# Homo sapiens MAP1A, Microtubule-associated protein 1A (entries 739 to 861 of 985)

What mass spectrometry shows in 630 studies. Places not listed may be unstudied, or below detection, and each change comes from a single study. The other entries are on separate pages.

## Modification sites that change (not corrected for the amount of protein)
S1797 phosphorylation (P78559): additional 10% serum (10 min) vs untreated, in human SU-DHL-4 cells: 2.1-fold higher (n=4)
S1797 phosphorylation (P78559): 10 µM ALGERNON (72 h) vs untreated, in human U251 glioblastoma cells: 1.9-fold lower (n=4)
S1801 phosphorylation (P78559): 10% serum (10 min) vs untreated, in human ML-1 cells: 1.6-fold lower (n=4)
S1801 phosphorylation (P78559): okadaic acid vs untreated, in human retinal pigment epithelial cells: 1.5-fold lower (n=3)
S1801 phosphorylation (P78559): DYRK1A(WT)-SFB overexpression vs parental, in human RPE-1 retinal pigment epithelial cells: 1.3-fold higher (n=4)
S1801 phosphorylation (P78559): additional 10% serum (10 min) vs untreated, in human SU-DHL-4 cells: 2-fold higher (n=4)
S1801 phosphorylation (P78559): 10 µM ALGERNON (72 h) vs untreated, in human U251 glioblastoma cells: 1.9-fold lower (n=4)
S1812 phosphorylation (P78559): USP7 inhibitor (4 h) vs untreated, in human retinal pigment epithelial cells: 1.4-fold higher (n=2)
S1812 phosphorylation (P78559): okadaic acid vs untreated, in human retinal pigment epithelial cells: 2.3-fold higher (n=3)
S1812 phosphorylation (P78559): DYRK1B-SFB overexpression (doxycycline, 36 h) vs DYRK1B control line, in human RPE1 epithelial cells: 2.9-fold higher (n=2)
S1812 phosphorylation (P78559): DYRK1A(WT)-SFB overexpression vs parental, in human RPE-1 retinal pigment epithelial cells: 5.1-fold higher (n=4)
S1812 phosphorylation (P78559): kinase-dead DYRK1A(K188R)-SFB vs wild-type DYRK1A-SFB overexpression, in human RPE-1 retinal pigment epithelial cells: 3.9-fold lower (n=4)
S1818 phosphorylation (P78559): monkeypox virus infection (24 h) vs mock, in human foreskin fibroblast HFF-1 cells: 1.9-fold lower (n=5)
S1818 phosphorylation (P78559): activation for 6 h vs unstimulated, in human Jurkat T cells: 1.6-fold higher (n=3)
S1818 phosphorylation (P78559): USP7 inhibitor (4 h) vs untreated, in human retinal pigment epithelial cells: 1.3-fold higher (n=2)
S1818 phosphorylation (P78559): DYRK1B-SFB overexpression (doxycycline, 36 h) vs DYRK1B control line, in human RPE1 epithelial cells: 2.7-fold higher (n=2)
S1818 phosphorylation (P78559): DYRK1A(WT)-SFB overexpression vs parental, in human RPE-1 retinal pigment epithelial cells: 4.7-fold higher (n=4)
S1818 phosphorylation (P78559): kinase-dead DYRK1A(K188R)-SFB vs wild-type DYRK1A-SFB overexpression, in human RPE-1 retinal pigment epithelial cells: 4.4-fold lower (n=4)
S1818 phosphorylation (P78559): 2 µM rosiglitazone vs solvent control, in differentiated human SGBS adipocytes at day 12: 5.6-fold higher (n=4)
S1818 phosphorylation (P78559): differentiated adipocytes (solvent) vs preadipocytes, in differentiated human SGBS adipocytes at day 12 vs human SGBS preadipocytes: 10-fold lower (n=4)
S1818 phosphorylation (P78559): 1 day vs 0 min of differentiation, in human pluripotent stem cells differentiating into cerebral organoids: 1.3-fold higher (n=4)
S1818 phosphorylation (P78559): 4 days vs 0 min of differentiation, in human pluripotent stem cells differentiating into cerebral organoids: 1.3-fold higher (n=4)
S1818 phosphorylation (P78559): 8 days vs 0 min of differentiation, in human pluripotent stem cells differentiating into cerebral organoids: 2.1-fold higher (n=4)
S1818 phosphorylation (P78559): 10 µM ALGERNON (72 h) vs untreated, in human U251 glioblastoma cells: 1.7-fold lower (n=4)
S2018 phosphorylation (P78559): CRP-XL (10 µg/ml, 5 min) vs resting, in washed blood platelets from healthy adult volunteers: 1.6-fold higher (n=5)
S2018 phosphorylation (P78559): 2 µM rosiglitazone vs solvent control, in differentiated human SGBS adipocytes at day 12: quantified only in solvent (n=4)
S2018 phosphorylation (P78559): SCF (8 min) vs untreated, in human skin-derived mast cells cultured from skin: 5.7-fold higher (n=3)
S2018 phosphorylation (P78559): SCF (8 min) vs untreated, in human skin-derived mast cells cultured from foreskin tissue: 5.7-fold higher (n=3)
S2019 phosphorylation (P78559): CT45 siRNA vs control siRNA, carboplatin, in human 59M ovarian cancer cells: 1.6-fold higher (n=4)
S2019 phosphorylation (P78559): 30 min anti-IgM stimulation vs unstimulated, both with DMSO solvent, in human BL-2 Burkitt lymphoma cells: 1.9-fold higher (n=2)
S2019 phosphorylation (P78559): MRTX1257 (24 h) vs DMSO, in human NCI-H358 lung cancer cells: 1.4-fold higher (n=4)
S2019 phosphorylation (P78559): activation for 15 min vs unstimulated, in human Jurkat T cells: 2.3-fold higher (n=3)
S2019 phosphorylation (P78559): activation for 6 h vs unstimulated, in human Jurkat T cells: 2.8-fold higher (n=3)
S2019 phosphorylation (P78559): 10% serum (10 min) vs untreated, in human ML-1 cells: 3.5-fold lower (n=4)
S2019 phosphorylation (P78559): DYRK1B-SFB overexpression (doxycycline, 36 h) vs DYRK1B control line, in human RPE1 epithelial cells: 1.4-fold higher (n=2)
S2019 phosphorylation (P78559): 2 µM rosiglitazone vs solvent control, in differentiated human SGBS adipocytes at day 12: 1.8-fold lower (n=4)
S2019 phosphorylation (P78559): differentiated adipocytes (solvent) vs preadipocytes, in differentiated human SGBS adipocytes at day 12 vs human SGBS preadipocytes: 1.7-fold lower (n=4)
S2019 phosphorylation (P78559): DYRK1A knockdown (doxycycline 72 h) vs same cells without doxycycline, in human U251 glioblastoma cells carrying doxycycline-inducible shRNA: 2-fold lower (n=4)
S2022 phosphorylation (P78559): CT45 siRNA vs control siRNA, carboplatin, in human 59M ovarian cancer cells: 1.5-fold higher (n=4)
S2022 phosphorylation (P78559): SARS-CoV-2 infection (24 h) vs mock, in human A549-ACE2 cells: 2.1-fold higher (n=3)
S2022 phosphorylation (P78559): 30 min anti-IgM stimulation vs unstimulated, both with DMSO solvent, in human BL-2 Burkitt lymphoma cells: 1.4-fold lower (n=2)
S2022 phosphorylation (P78559): CRP-XL (10 µg/ml, 5 min) vs resting, in washed blood platelets from healthy adult volunteers: 1.9-fold higher (n=5)
S2022 phosphorylation (P78559): MRTX1257 (72 h) vs DMSO, in human NCI-H358 lung cancer cells: 1.4-fold higher (n=4)
S2022 phosphorylation (P78559): 10% serum (10 min) vs untreated, in human HaCaT cells: 1.8-fold higher (n=4)
S2022 phosphorylation (P78559): advanced heart failure vs non-failing control, in left ventricle myocardium of adult humans: 3.3-fold higher (n=8)
S2022 phosphorylation (P78559): MRTX1257 (24 h) vs DMSO, in human MIA PaCa-2 pancreatic cancer cells: 1.4-fold higher (n=4)
S2022 phosphorylation (P78559): cisplatin for 24 h vs untreated, V5-CT45 cells, in human OVCAR5 ovarian cancer cells: 13-fold higher (n=4)
S2022 phosphorylation (P78559): okadaic acid vs untreated, in human retinal pigment epithelial cells: 2-fold lower (n=3)
S2022 phosphorylation (P78559): DYRK1B-SFB overexpression (doxycycline, 36 h) vs DYRK1B control line, in human RPE1 epithelial cells: 1.4-fold higher (n=2)
S2022 phosphorylation (P78559): DYRK1A(WT)-SFB overexpression vs parental, in human RPE-1 retinal pigment epithelial cells: 1.8-fold higher (n=4)
S2022 phosphorylation (P78559): 2 µM rosiglitazone vs solvent control, in differentiated human SGBS adipocytes at day 12: 1.9-fold lower (n=4)
S2022 phosphorylation (P78559): SCF (8 min) vs untreated, in human skin-derived mast cells cultured from skin: 2.5-fold higher (n=3)
S2022 phosphorylation (P78559): SCF (30 min) vs untreated, in human skin-derived mast cells cultured from skin: 2.5-fold higher (n=3)
S2022 phosphorylation (P78559): SCF (8 min) vs untreated, in human skin-derived mast cells cultured from foreskin tissue: 2.5-fold higher (n=3)
S2022 phosphorylation (P78559): SCF (30 min) vs untreated, in human skin-derived mast cells cultured from foreskin tissue: 2.5-fold higher (n=3)
S2022 phosphorylation (P78559): 4 days vs 0 min of differentiation, in human pluripotent stem cells differentiating into cerebral organoids: 1.3-fold higher (n=4)
S2022 phosphorylation (P78559): 8 days vs 0 min of differentiation, in human pluripotent stem cells differentiating into cerebral organoids: 1.9-fold higher (n=4)
S2022 phosphorylation (P78559): DYRK1A knockdown (doxycycline 72 h) vs same cells without doxycycline, in human U251 glioblastoma cells carrying doxycycline-inducible shRNA: 1.9-fold lower (n=4)
S2022 phosphorylation (P78559): DYRK1A shRNA vs scramble control, both with doxycycline for 48 h, in human U251 glioblastoma cells carrying doxycycline-inducible shRNA: 1.8-fold lower (n=4)
S2022 phosphorylation (P78559): DYRK1A shRNA vs scramble control, both with doxycycline for 72 h, in human U251 glioblastoma cells carrying doxycycline-inducible shRNA: 1.8-fold lower (n=4)
S2056 phosphorylation (P78559): 10% serum (10 min) vs untreated, in human ML-1 cells: 230-fold lower (n=4)
S2074 phosphorylation (P78559): DYRK1A knockdown (doxycycline 72 h) vs same cells without doxycycline, in human U251 glioblastoma cells carrying doxycycline-inducible shRNA: 3.1-fold lower (n=4)
S2085 phosphorylation (P78559): 10% serum (10 min) vs untreated, in human cardiac myocytes (HCM) in culture: 32-fold lower (n=4)
S2090 phosphorylation (P78559): 10% serum (10 min) vs untreated, in human ML-1 cells: 2.6-fold lower (n=4)
S2092 phosphorylation (P78559): 10% serum (10 min) vs untreated, in human ML-1 cells: 2.6-fold lower (n=4)
S2099 phosphorylation (P78559): 2 µM rosiglitazone vs solvent control, in differentiated human SGBS adipocytes at day 12: 1.9-fold lower (n=4)
S2104 phosphorylation (P78559): USP7 inhibitor (4 h) vs untreated, in human retinal pigment epithelial cells: 1.4-fold lower (n=2)
S2104 phosphorylation (P78559): okadaic acid vs untreated, in human retinal pigment epithelial cells: 1.4-fold lower (n=3)
S2104 phosphorylation (P78559): DYRK1B-SFB overexpression (doxycycline, 36 h) vs DYRK1B control line, in human RPE1 epithelial cells: 1.7-fold higher (n=2)
S2104 phosphorylation (P78559): DYRK1A(WT)-SFB overexpression vs parental, in human RPE-1 retinal pigment epithelial cells: 1.5-fold higher (n=4)
S2104 and/or T2105 phosphorylation (P78559): doxycycline-induced KRAS G12D vs vehicle, in human iPSC-derived alveolar epithelial type 2 cells carrying doxycycline-inducible KRAS G12D: 1.5-fold lower (n=4)
S2106 phosphorylation (P78559): CRP-XL (10 µg/ml, 5 min) vs resting, in washed blood platelets from healthy adult volunteers: 1.3-fold lower (n=5)
S2106 phosphorylation (P78559): advanced heart failure vs non-failing control, in left ventricle myocardium of adult humans: 1.8-fold higher (n=8)
S2106 phosphorylation (P78559): activation for 18 h vs unstimulated, in human Jurkat T cells: 1.9-fold lower (n=3)
S2106 phosphorylation (P78559): okadaic acid vs untreated, in human retinal pigment epithelial cells: 1.3-fold lower (n=3)
S2106 phosphorylation (P78559): DYRK1B-SFB overexpression (doxycycline, 36 h) vs DYRK1B control line, in human RPE1 epithelial cells: 1.8-fold higher (n=2)
S2106 phosphorylation (P78559): DYRK1A(WT)-SFB overexpression vs parental, in human RPE-1 retinal pigment epithelial cells: 2.1-fold higher (n=4)
S2106 phosphorylation (P78559): kinase-dead DYRK1A(K188R)-SFB vs wild-type DYRK1A-SFB overexpression, in human RPE-1 retinal pigment epithelial cells: 1.7-fold lower (n=4)
S2106 phosphorylation (P78559): 10 µM ALGERNON (72 h) vs untreated, in human U251 glioblastoma cells: 3.7-fold lower (n=4)
S2124 phosphorylation (P78559): 10% serum (10 min) vs untreated, in human cardiac myocytes (HCM) in culture: 36-fold higher (n=4)
S2135 phosphorylation (P78559): 10% serum (10 min) vs untreated, in human cardiac myocytes (HCM) in culture: 14-fold higher (n=4)
S2147 phosphorylation (P78559): 10 µM ALGERNON (72 h) vs untreated, in human U251 glioblastoma cells: 1.8-fold lower (n=4)
S2182 phosphorylation (P78559): thapsigargin with PERK inhibitor (2 h) vs thapsigargin alone (1 h), in human U2OS cells: 3.2-fold lower (n=4)
S2188 phosphorylation (P78559): 30 min anti-IgM stimulation vs unstimulated, both with DMSO solvent, in human BL-2 Burkitt lymphoma cells: 1.4-fold higher (n=2)
S2188 phosphorylation (P78559): okadaic acid vs untreated, in human retinal pigment epithelial cells: 3.3-fold higher (n=3)
S2193 phosphorylation (P78559): okadaic acid vs untreated, in human retinal pigment epithelial cells: 3.4-fold higher (n=3)
S2235 phosphorylation (P78559): 10% serum (10 min) vs untreated, in human cardiac myocytes (HCM) in culture: 1.8-fold lower (n=4)
S2235 phosphorylation (P78559): 10% serum (10 min) vs untreated, in human ML-1 cells: 1.8-fold lower (n=4)
S2235 phosphorylation (P78559): DYRK1A(WT)-SFB overexpression vs parental, in human RPE-1 retinal pigment epithelial cells: 1.9-fold higher (n=4)
S2235 phosphorylation (P78559): SCF (30 min) vs untreated, in human skin-derived mast cells cultured from skin: 2.1-fold higher (n=3)
S2235 phosphorylation (P78559): SCF (30 min) vs untreated, in human skin-derived mast cells cultured from foreskin tissue: 2.1-fold higher (n=3)
S2235 phosphorylation (P78559): thapsigargin with PERK inhibitor (2 h) vs thapsigargin alone (1 h), in human U2OS cells: 3.9-fold lower (n=4)
S2235 and/or S2238 phosphorylation (P78559): monkeypox virus infection (24 h) vs mock, in human foreskin fibroblast HFF-1 cells: 3.1-fold higher (n=5)
S2238 phosphorylation (P78559): cisplatin for 24 h vs untreated, V5-CT45 cells, in human OVCAR5 ovarian cancer cells: 3-fold higher (n=4)
S2238 phosphorylation (P78559): SCF (30 min) vs untreated, in human skin-derived mast cells cultured from skin: quantified only in SCF 30 min (n=3)
S2238 phosphorylation (P78559): SCF (30 min) vs untreated, in human skin-derived mast cells cultured from foreskin tissue: quantified only in SCF 30 min (n=3)
S2238 phosphorylation (P78559): 10 µM ALGERNON (72 h) vs untreated, in human U251 glioblastoma cells: 2-fold lower (n=4)
S2252 phosphorylation (P78559): 10% serum (10 min) vs untreated, in human cardiac myocytes (HCM) in culture: 2.2-fold lower (n=4)
S2252 phosphorylation (P78559): SCF (30 min) vs untreated, in human skin-derived mast cells cultured from skin: 5.6-fold lower (n=3)
S2252 phosphorylation (P78559): SCF (30 min) vs untreated, in human skin-derived mast cells cultured from foreskin tissue: 5.6-fold lower (n=3)
S2252 phosphorylation (P78559): DYRK1A knockdown (doxycycline 72 h) vs same cells without doxycycline, in human U251 glioblastoma cells carrying doxycycline-inducible shRNA: 3.2-fold lower (n=4)
S2252 phosphorylation (P78559): DYRK1A shRNA vs scramble control, both with doxycycline for 72 h, in human U251 glioblastoma cells carrying doxycycline-inducible shRNA: 2.7-fold lower (n=4)
S2256 phosphorylation (P78559): 10% serum (10 min) vs untreated, in human cardiac myocytes (HCM) in culture: 2.2-fold lower (n=4)
S2256 phosphorylation (P78559): DYRK1A knockdown (doxycycline 72 h) vs same cells without doxycycline, in human U251 glioblastoma cells carrying doxycycline-inducible shRNA: 3-fold lower (n=4)
S2256 phosphorylation (P78559): DYRK1A shRNA vs scramble control, both with doxycycline for 72 h, in human U251 glioblastoma cells carrying doxycycline-inducible shRNA: 2.4-fold lower (n=4)
S2259 phosphorylation (P78559): CT45 siRNA vs control siRNA, untreated, in human 59M ovarian cancer cells: 2.6-fold higher (n=4)
S2259 phosphorylation (P78559): 10 µM ALGERNON (72 h) vs untreated, in human U251 glioblastoma cells: 2.1-fold lower (n=4)
S2259 phosphorylation (P78559): DYRK1A knockdown (doxycycline 72 h) vs same cells without doxycycline, in human U251 glioblastoma cells carrying doxycycline-inducible shRNA: 2.3-fold lower (n=4)
S2408 phosphorylation (P78559): DYRK1B-SFB overexpression (doxycycline, 36 h) vs DYRK1B control line, in human RPE1 epithelial cells: 1.3-fold lower (n=2)
S2427 phosphorylation (P78559): 10% serum (10 min) vs untreated, in human cardiac myocytes (HCM) in culture: 2.4-fold lower (n=4)
S2427 phosphorylation (P78559): 2 µM rosiglitazone vs solvent control, in differentiated human SGBS adipocytes at day 12: quantified only in solvent (n=4)
S2449 phosphorylation (P78559): 30 min anti-IgM stimulation vs unstimulated, both with DMSO solvent, in human BL-2 Burkitt lymphoma cells: 1.8-fold higher (n=2)
S2449 phosphorylation (P78559): 2 µM rosiglitazone vs solvent control, in differentiated human SGBS adipocytes at day 12: 1.6-fold lower (n=4)
S2449 phosphorylation (P78559): SCF (8 min) vs untreated, in human skin-derived mast cells cultured from skin: 2.3-fold higher (n=3)
S2449 phosphorylation (P78559): SCF (30 min) vs untreated, in human skin-derived mast cells cultured from skin: 2.6-fold higher (n=3)
S2449 phosphorylation (P78559): SCF (8 min) vs untreated, in human skin-derived mast cells cultured from foreskin tissue: 2.3-fold higher (n=3)
S2449 phosphorylation (P78559): SCF (30 min) vs untreated, in human skin-derived mast cells cultured from foreskin tissue: 2.6-fold higher (n=3)
S2449 phosphorylation (P78559): 10 µM ALGERNON (72 h) vs untreated, in human U251 glioblastoma cells: 1.5-fold lower (n=4)
S2617 phosphorylation (P78559): MRTX1257 (72 h) vs DMSO, in human NCI-H358 lung cancer cells: 1.4-fold higher (n=4)
S2617 phosphorylation (P78559): activation for 6 h vs unstimulated, in human Jurkat T cells: 1.9-fold lower (n=3)
S2617 phosphorylation (P78559): activation for 18 h vs unstimulated, in human Jurkat T cells: 1.7-fold lower (n=3)
S2617 phosphorylation (P78559): okadaic acid vs untreated, in human retinal pigment epithelial cells: 1.4-fold lower (n=3)
S2617 phosphorylation (P78559): 8 days vs 0 min of differentiation, in human pluripotent stem cells differentiating into cerebral organoids: 1.9-fold higher (n=4)